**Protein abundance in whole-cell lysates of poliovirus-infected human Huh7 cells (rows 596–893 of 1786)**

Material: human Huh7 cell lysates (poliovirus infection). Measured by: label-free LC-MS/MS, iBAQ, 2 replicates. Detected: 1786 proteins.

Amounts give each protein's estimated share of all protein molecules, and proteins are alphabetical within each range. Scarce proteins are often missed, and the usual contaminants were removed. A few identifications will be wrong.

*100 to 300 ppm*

| symbol | accession | protein |
| --- | --- | --- |
| ABCD3 | P28288 | ATP-binding cassette sub-family D member 3 |
| ACBD3 | Q9H3P7 | Golgi resident protein GCP60 |
| ACLY | P53396 | ATP-citrate synthase |
| ACOT13 | Q9NPJ3 | Acyl-coenzyme A thioesterase 13 |
| ACOX1 | Q15067 | Peroxisomal acyl-coenzyme A oxidase 1 |
| ACP1 | P24666 | Low molecular weight phosphotyrosine protein phosphatase |
| ADH5 | P11766 | Alcohol dehydrogenase class-3 |
| AHSA1 | O95433 | Activator of 90 kDa heat shock protein ATPase homolog 1 |
| AIFM1/CRYZL1 | O95831 | Apoptosis-inducing factor 1, mitochondrial |
| AIMP1 | Q12904 | Aminoacyl tRNA synthase complex-interacting multifunctional protein 1 |
| AIMP2 | Q13155 | Aminoacyl tRNA synthase complex-interacting multifunctional protein 2 |
| AIP | O00170 | AH receptor-interacting protein |
| ALCAM | Q13740 | CD166 antigen |
| ALDH18A1 | P54886 | Delta-1-pyrroline-5-carboxylate synthase |
| ALDH3A2 | P51648 | Aldehyde dehydrogenase family 3 member A2 |
| ANXA6 | P08133 | Annexin A6 |
| ANXA7 | P20073 | Annexin A7 |
| API5 | Q9BZZ5 | Apoptosis inhibitor 5 |
| APMAP | Q9HDC9 | Adipocyte plasma membrane-associated protein |
| APOE | P02649 | Apolipoprotein E |
| APRT | P07741 | Adenine phosphoribosyltransferase |
| ARF4 | P18085 | ADP-ribosylation factor 4 |
| ATAD3A | Q9NVI7 | ATPase family AAA domain-containing protein 3A |
| ATP1B3 | P54709 | Sodium/potassium-transporting ATPase subunit beta-3 |
| ATP2B1 | P20020 | Plasma membrane calcium-transporting ATPase 1 |
| ATP5MK | Q96IX5 | ATP synthase F(0) complex subunit k, mitochondrial |
| BRIX1 | Q8TDN6 | Ribosome biogenesis protein BRX1 homolog |
| BUB3 | O43684 | Mitotic checkpoint protein BUB3 |
| CAPRIN1 | Q14444 | Caprin-1 |
| CAPZA2 | P47755 | F-actin-capping protein subunit alpha-2 |
| CBX5 | P45973 | Chromobox protein homolog 5 |
| CCAR2 | Q8N163 | Cell cycle and apoptosis regulator protein 2 |
| CCDC47 | Q96A33 | PAT complex subunit CCDC47 |
| CD86/ECI1 | P42081 | T-lymphocyte activation antigen CD86 |
| CENPV | Q7Z7K6 | Centromere protein V |
| CERS2 | Q96G23 | Ceramide synthase 2 |
| CHCHD3 | Q9NX63 | MICOS complex subunit MIC19 |
| CHMP4B | Q9H444 | Charged multivesicular body protein 4b |
| CHORDC1 | Q9UHD1 | Cysteine and histidine-rich domain-containing protein 1 |
| CHP1 | Q99653 | Calcineurin B homologous protein 1 |
| CHRNA7 | P36544 | Neuronal acetylcholine receptor subunit alpha-7 |
| CHTOP | Q9Y3Y2 | Chromatin target of PRMT1 protein |
| CLNS1A | P54105 | Methylosome subunit pICln |
| CLU | P10909 | Clusterin |
| CNBP | P62633 | CCHC-type zinc finger nucleic acid binding protein |
| COA6 | Q5JTJ3 | Cytochrome c oxidase assembly factor 6 homolog |
| COPB2 | P35606 | Coatomer subunit beta' |
| COPG1 | Q9Y678 | Coatomer subunit gamma-1 |
| COX20 | Q5RI15 | Cytochrome c oxidase assembly protein COX20, mitochondrial |
| CPNE1 | Q99829 | Copine-1 |
| CRYZ | Q08257 | Quinone oxidoreductase |
| CSNK2A1/CSNK2A3 | P68400 | Casein kinase II subunit alpha |
| CTNNA1 | P35221 | Catenin alpha-1 |
| CTNNB1 | P35222 | Catenin beta-1 |
| CTNND1 | O60716 | Catenin delta-1 |
| CTPS1 | P17812 | CTP synthase 1 |
| CTSB | P07858 | Cathepsin B |
| CTSZ | Q9UBR2 | Cathepsin Z |
| DCTN2 | Q13561 | Dynactin subunit 2 |
| DDB1 | Q16531 | DNA damage-binding protein 1 |
| DDT/DDTL | P30046 | D-dopachrome decarboxylase |
| DDX17 | Q92841 | Probable ATP-dependent RNA helicase DDX17 |
| DDX21 | Q9NR30 | Nucleolar RNA helicase 2 |
| DDX39A | O00148 | ATP-dependent RNA helicase DDX39A |
| DDX5 | P17844 | Probable ATP-dependent RNA helicase DDX5 |
| DHCR7 | Q9UBM7 | 7-dehydrocholesterol reductase |
| DNAJA2 | O60884 | DnaJ homolog subfamily A member 2 |
| DNAJB1 | P25685 | DnaJ homolog subfamily B member 1 |
| DNASE2 | O00115 | Deoxyribonuclease-2-alpha |
| EIF3D | O15371 | Eukaryotic translation initiation factor 3 subunit D |
| EIF3E | P60228 | Eukaryotic translation initiation factor 3 subunit E |
| EIF3G | O75821 | Eukaryotic translation initiation factor 3 subunit G |
| EIF3H | O15372 | Eukaryotic translation initiation factor 3 subunit H |
| EIF4A2 | Q14240 | Eukaryotic initiation factor 4A-II |
| EIF4A3 | P38919 | Eukaryotic initiation factor 4A-III |
| EIF4B | P23588 | Eukaryotic translation initiation factor 4B |
| EIF4H | Q15056 | Eukaryotic translation initiation factor 4H |
| ELAVL1 | Q15717 | ELAV-like protein 1 |
| ELOVL1 | Q9BW60 | Very long chain fatty acid elongase 1 |
| EPS8/TRAP1 | Q12929 | Epidermal growth factor receptor kinase substrate 8 |
| EWSR1 | Q01844 | RNA-binding protein EWS |
| FADS2 | O95864 | Acyl-CoA 6-desaturase |
| FAM3C | Q92520 | Protein FAM3C |
| FKBP4 | Q02790 | Peptidyl-prolyl cis-trans isomerase FKBP4 |
| FSCN1 | Q16658 | Fascin |
| G3BP1 | Q13283 | Ras GTPase-activating protein-binding protein 1 |
| GARS1 | P41250 | Glycine--tRNA ligase |
| GGH | Q92820 | Gamma-glutamyl hydrolase |
| GLO1 | Q04760 | Lactoylglutathione lyase |
| GLRA2 | P23416 | Glycine receptor subunit alpha-2 |
| GLRX3 | O76003 | Glutaredoxin-3 |
| GNAS | P63092 | Guanine nucleotide-binding protein G(s) subunit alpha isoforms short |
| GNS | P15586 | N-acetylglucosamine-6-sulfatase |
| GOT1/ZNF8 | P17174 | Aspartate aminotransferase, cytoplasmic |
| GRSF1 | Q12849 | G-rich sequence factor 1 |
| GSPT1/GSPT2 | P15170 | Eukaryotic peptide chain release factor GTP-binding subunit ERF3A |
| H1-0 | P07305 | Histone H1.0 |
| HADHB/MFAP4 | P55084 | Trifunctional enzyme subunit beta, mitochondrial |
| HAT1 | O14929 | Histone acetyltransferase type B catalytic subunit |
| HDLBP | Q00341 | Vigilin |
| HERPUD2 | Q9BSE4 | Homocysteine-responsive endoplasmic reticulum-resident ubiquitin-like domain member 2 protein |
| HM13 | Q8TCT9 | Signal peptide peptidase |
| HMGA1 | P17096 | High mobility group protein HMG-I/HMG-Y |
| HNRNPUL1 | Q9BUJ2 | Heterogeneous nuclear ribonucleoprotein U-like protein 1 |
| HPRT1/GOT2 | P00492 | Hypoxanthine-guanine phosphoribosyltransferase |
| HSD17B11 | Q8NBQ5 | Estradiol 17-beta-dehydrogenase 11 |
| IGF2BP3 | O00425 | Insulin-like growth factor 2 mRNA-binding protein 3 |
| IKBIP | Q70UQ0 | Inhibitor of nuclear factor kappa-B kinase-interacting protein |
| IL18 | Q14116 | Interleukin-18 |
| ILF3 | Q12906 | Interleukin enhancer-binding factor 3 |
| IMMT | Q16891 | MICOS complex subunit MIC60 |
| ITGAV | P06756 | Integrin alpha-V |
| ITPA | Q9BY32 | Inosine triphosphate pyrophosphatase |
| JAM3 | Q9BX67 | Junctional adhesion molecule C |
| JPT1 | Q9UK76 | Jupiter microtubule associated homolog 1 |
| JUP | P14923 | Junction plakoglobin |
| KRR1 | Q13601 | KRR1 small subunit processome component homolog |
| KTN1 | Q86UP2 | Kinectin |
| LAMP1 | P11279 | Lysosome-associated membrane glycoprotein 1 |
| LIFR | P42702 | Leukemia inhibitory factor receptor |
| LIN28B | Q6ZN17 | Protein lin-28 homolog B |
| LIN7C/LIN7A | Q9NUP9 | Protein lin-7 homolog C |
| LMAN1 | P49257 | Protein ERGIC-53 |
| MACROH2A1 | O75367 | Core histone macro-H2A.1 |
| MAT2A | P31153 | S-adenosylmethionine synthase isoform type-2 |
| MAVS | Q7Z434 | Mitochondrial antiviral-signaling protein |
| MCM2 | P49736 | DNA replication licensing factor MCM2 |
| MCM4 | P33991 | DNA replication licensing factor MCM4 |
| MCM6 | Q14566 | DNA replication licensing factor MCM6 |
| MESD | Q14696 | LRP chaperone MESD |
| MLEC | Q14165 | Malectin |
| MT-CO1 | P00395 | Cytochrome c oxidase subunit 1 |
| MYH10 | P35580 | Myosin-10 |
| MYO1B | O43795 | Unconventional myosin-Ib |
| NAP1L4 | Q99733 | Nucleosome assembly protein 1-like 4 |
| NDUFA4 | O00483 | Cytochrome c oxidase subunit NDUFA4 |
| NPM3 | O75607 | Nucleoplasmin-3 |
| NRAS/HRAS/KRAS | P01111 | GTPase NRas |
| NUDT21 | O43809 | Cleavage and polyadenylation specificity factor subunit 5 |
| NUDT5 | Q9UKK9 | ADP-sugar pyrophosphatase |
| NUP62 | P37198 | Nuclear pore glycoprotein p62 |
| NUP93 | Q8N1F7 | Nuclear pore complex protein Nup93 |
| NUP98 | P52948 | Nuclear pore complex protein Nup98-Nup96 |
| OLA1 | Q9NTK5 | Obg-like ATPase 1 |
| OTUB1 | Q96FW1 | Ubiquitin thioesterase OTUB1 |
| P3H1 | Q32P28 | Prolyl 3-hydroxylase 1 |
| P4HA2 | O15460 | Prolyl 4-hydroxylase subunit alpha-2 |
| PAFAH1B2 | P68402 | Platelet-activating factor acetylhydrolase IB subunit alpha2 |
| PAIP1 | Q9H074 | Polyadenylate-binding protein-interacting protein 1 |
| PAK2 | Q13177 | Serine/threonine-protein kinase PAK 2 |
| PCMT1 | P22061 | Protein-L-isoaspartate(D-aspartate) O-methyltransferase |
| PCYOX1 | Q9UHG3 | Prenylcysteine oxidase 1 |
| PCYT1A | P49585 | Choline-phosphate cytidylyltransferase A |
| PDCD5 | O14737 | Programmed cell death protein 5 |
| PDGFRB/DLD | P09619 | Platelet-derived growth factor receptor beta |
| PFAS | O15067 | Phosphoribosylformylglycinamidine synthase |
| PFDN2 | Q9UHV9 | Prefoldin subunit 2 |
| PGLS | O95336 | 6-phosphogluconolactonase |
| PHF5A | Q7RTV0 | PHD finger-like domain-containing protein 5A |
| PHGDH | O43175 | D-3-phosphoglycerate dehydrogenase |
| PHPT1 | Q9NRX4 | 14 kDa phosphohistidine phosphatase |
| PIR | O00625 | Pirin |
| PLD3 | Q8IV08 | 5'-3' exonuclease PLD3 |
| PLEC | Q15149 | Plectin |
| PLS3 | P13797 | Plastin-3 |
| PMPCA | Q10713 | Mitochondrial-processing peptidase subunit alpha |
| PMPCB | O75439 | Mitochondrial-processing peptidase subunit beta |
| POR | P16435 | NADPH--cytochrome P450 reductase |
| PPP2R2A | P63151 | Serine/threonine-protein phosphatase 2A 55 kDa regulatory subunit B alpha isoform |
| PQBP1 | O60828 | Polyglutamine-binding protein 1 |
| PRKACB | P22694 | cAMP-dependent protein kinase catalytic subunit beta |
| PRKAR2A | P13861 | cAMP-dependent protein kinase type II-alpha regulatory subunit |
| PRKDC | P78527 | DNA-dependent protein kinase catalytic subunit |
| PSAT1 | Q9Y617 | Phosphoserine aminotransferase |
| PSMB2 | P49721 | Proteasome subunit beta type-2 |
| PSMB5 | P28074 | Proteasome subunit beta type-5 |
| PSMC2 | P35998 | 26S proteasome regulatory subunit 7 |
| PSMD11 | O00231 | 26S proteasome non-ATPase regulatory subunit 11 |
| PSMD13 | Q9UNM6 | 26S proteasome non-ATPase regulatory subunit 13 |
| PSMD4 | P55036 | 26S proteasome non-ATPase regulatory subunit 4 |
| PSMF1 | Q92530 | Proteasome inhibitor PI31 subunit |
| PSPC1 | Q8WXF1 | Paraspeckle component 1 |
| PYCR1/DCTD | P32322 | Pyrroline-5-carboxylate reductase 1, mitochondrial |
| RAB14 | P61106 | Ras-related protein Rab-14 |
| RAB1A | P62820 | Ras-related protein Rab-1A |
| RALY | Q9UKM9 | RNA-binding protein Raly |
| RBM14 | Q96PK6 | RNA-binding protein 14 |
| RBM39 | Q14498 | RNA-binding protein 39 |
| RBM4/RBM4B | Q9BWF3 | RNA-binding protein 4 |
| RDH11 | Q8TC12 | Retinol dehydrogenase 11 |
| RDX | P35241 | Radixin |
| RFC3 | P40938 | Replication factor C subunit 3 |
| RGR/BPY2 | P47804 | RPE-retinal G protein-coupled receptor |
| RPL35A | P18077 | Large ribosomal subunit protein eL33 |
| RPL36AL | Q969Q0 | Ribosomal protein eL42-like |
| RPS6KA3 | P51812 | Ribosomal protein S6 kinase alpha-3 |
| RSL1D1 | O76021 | Ribosomal L1 domain-containing protein 1 |
| RTCB | Q9Y3I0 | RNA-splicing ligase RtcB homolog |
| RUVBL2 | Q9Y230 | RuvB-like 2 |
| SAFB | Q15424 | Scaffold attachment factor B1 |
| SDF2L1 | Q9HCN8 | Stromal cell-derived factor 2-like protein 1 |
| SDF4 | Q9BRK5 | 45 kDa calcium-binding protein |
| SEC23A | Q15436 | Protein transport protein Sec23A |
| SELENOI | Q9C0D9 | Ethanolaminephosphotransferase 1 |
| SEPTIN11 | Q9NVA2 | Septin-11 |
| SEPTIN7 | Q16181 | Septin-7 |
| SERBP1 | Q8NC51 | SERPINE1 mRNA-binding protein 1 |
| SF1 | Q15637 | Splicing factor 1 |
| SF3A1 | Q15459 | Splicing factor 3A subunit 1 |
| SF3B1 | O75533 | Splicing factor 3B subunit 1 |
| SGTA | O43765 | Small glutamine-rich tetratricopeptide repeat-containing protein alpha |
| SLC25A13 | Q9UJS0 | Electrogenic aspartate/glutamate antiporter SLC25A13, mitochondrial |
| SLC39A14 | Q15043 | Metal cation symporter ZIP14 |
| SMS | P52788 | Spermine synthase |
| SNAP23 | O00161 | Synaptosomal-associated protein 23 |
| SPATS2L | Q9NUQ6 | SPATS2-like protein |
| SPP1 | P10451 | Osteopontin |
| SRP14 | P37108 | Signal recognition particle 14 kDa protein |
| SRSF10 | O75494 | Serine/arginine-rich splicing factor 10 |
| SRSF6 | Q13247 | Serine/arginine-rich splicing factor 6 |
| SRSF9 | Q13242 | Serine/arginine-rich splicing factor 9 |
| STT3A | P46977 | Dolichyl-diphosphooligosaccharide--protein glycosyltransferase subunit STT3A |
| STT3B | Q8TCJ2 | Dolichyl-diphosphooligosaccharide--protein glycosyltransferase subunit STT3B |
| STX7 | O15400 | Syntaxin-7 |
| SUGT1 | Q9Y2Z0 | Protein SGT1 homolog |
| SUMF1 | Q8NBK3 | Formylglycine-generating enzyme |
| SYAP1 | Q96A49 | Synapse-associated protein 1 |
| TFF3/KHDRBS1 | Q07654 | Trefoil factor 3 |
| THOC5 | Q13769 | THO complex subunit 5 |
| TICAM2/TMED7 | Q86XR7 | TIR domain-containing adapter molecule 2 |
| TLN1 | Q9Y490 | Talin-1 |
| TMED10 | P49755 | Transmembrane emp24 domain-containing protein 10 |
| TMED5 | Q9Y3A6 | Transmembrane emp24 domain-containing protein 5 |
| TMEM43 | Q9BTV4 | Transmembrane protein 43 |
| TMSB10 | P63313 | Thymosin beta-10 |
| TOMM70 | O94826 | Mitochondrial import receptor subunit TOM70 |
| TPM2 | P07951 | Tropomyosin beta chain |
| TRA2A | Q13595 | Transformer-2 protein homolog alpha |
| TSFM/NKX2-1 | P43897 | Elongation factor Ts, mitochondrial |
| TWF1 | Q12792 | Twinfilin-1 |
| UBE2C | O00762 | Ubiquitin-conjugating enzyme E2 C |
| UBE2D2/UBE2D3 | P62837 | Ubiquitin-conjugating enzyme E2 D2 |
| UBE2V1 | Q13404 | Ubiquitin-conjugating enzyme E2 variant 1 |
| UBTF | P17480 | Nucleolar transcription factor 1 |
| UBXN1 | Q04323 | UBX domain-containing protein 1 |
| UCHL3 | P15374 | Ubiquitin carboxyl-terminal hydrolase isozyme L3 |
| UGGT1 | Q9NYU2 | UDP-glucose:glycoprotein glucosyltransferase 1 |
| UGP2 | Q16851 | UTP--glucose-1-phosphate uridylyltransferase |
| UGT8/TXNRD1 | Q16880 | 2-hydroxyacylsphingosine 1-beta-galactosyltransferase |
| USP5 | P45974 | Ubiquitin carboxyl-terminal hydrolase 5 |
| VAMP8 | Q9BV40 | Vesicle-associated membrane protein 8 |
| VASP | P50552 | Vasodilator-stimulated phosphoprotein |
| VAT1 | Q99536 | Synaptic vesicle membrane protein VAT-1 homolog |
| WDR77 | Q9BQA1 | Methylosome protein WDR77 |
| XRN2 | Q9H0D6 | 5'-3' exoribonuclease 2 |

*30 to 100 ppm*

| gene | protein id | protein name |
| --- | --- | --- |
| A1CF | Q9NQ94 | APOBEC1 complementation factor |
| ACSL4 | O60488 | Long-chain-fatty-acid--CoA ligase 4 |
| ADD1 | P35611 | Alpha-adducin |
| ANOS1 | P23352 | Anosmin-1 |
| ANXA11 | P50995 | Annexin A11 |
| BLMH | Q13867 | Bleomycin hydrolase |
| CD53 | P19397 | Leukocyte surface antigen CD53 |
| CDH2 | P19022 | Cadherin-2 |
| COPS3 | Q9UNS2 | COP9 signalosome complex subunit 3 |
| DDX19A | Q9NUU7 | ATP-dependent RNA helicase DDX19A |
| DECR1/CYP2A13 | Q16698 | 2,4-dienoyl-CoA reductase [(3E)-enoyl-CoA-producing], mitochondrial |
| DYNC1LI1 | Q9Y6G9 | Cytoplasmic dynein 1 light intermediate chain 1 |
| EEF1E1 | O43324 | Eukaryotic translation elongation factor 1 epsilon-1 |
| EGFR | P00533 | Epidermal growth factor receptor |
| EIF3A | Q14152 | Eukaryotic translation initiation factor 3 subunit A |
| EIF3M | Q7L2H7 | Eukaryotic translation initiation factor 3 subunit M |
| EPHX1 | P07099 | Epoxide hydrolase 1 |
| EPRS1 | P07814 | Bifunctional glutamate/proline--tRNA ligase |
| GGCX | P38435 | Vitamin K-dependent gamma-carboxylase |
| GLB1 | P16278 | Beta-galactosidase |
| GSN | P06396 | Gelsolin |
| HNRNPUL2 | Q1KMD3 | Heterogeneous nuclear ribonucleoprotein U-like protein 2 |
| HSDL2 | Q6YN16 | Hydroxysteroid dehydrogenase-like protein 2 |
| IPO5 | O00410 | Importin-5 |
| MIPEP | Q99797 | Mitochondrial intermediate peptidase |
| NUP37 | Q8NFH4 | Nucleoporin Nup37 |
| NUP43 | Q8NFH3 | Nucleoporin Nup43 |
| PSME2 | Q9UL46 | Proteasome activator complex subunit 2 |
| PSME3 | P61289 | Proteasome activator complex subunit 3 |
| PSPH | P78330 | Phosphoserine phosphatase |
| RAB18 | Q9NP72 | Ras-related protein Rab-18 |
| RAB21 | Q9UL25 | Ras-related protein Rab-21 |
| RANGAP1 | P46060 | Ran GTPase-activating protein 1 |
| SEC11A | P67812 | Signal peptidase complex catalytic subunit SEC11A |
| SF3B4 | Q15427 | Splicing factor 3B subunit 4 |
| SF3B6 | Q9Y3B4 | Splicing factor 3B subunit 6 |
| SKIC8 | Q9GZS3 | Superkiller complex protein 8 |
| SNW1 | Q13573 | SNW domain-containing protein 1 |
| SNX3 | O60493 | Sorting nexin-3 |
| TPD52L2 | O43399 | Tumor protein D54 |
| UGT2B10/ATP5F1C | P36537 | UDP-glucuronosyltransferase 2B10 |
| UMOD | P07911 | Uromodulin |
| ZNF326 | Q5BKZ1 | DBIRD complex subunit ZNF326 |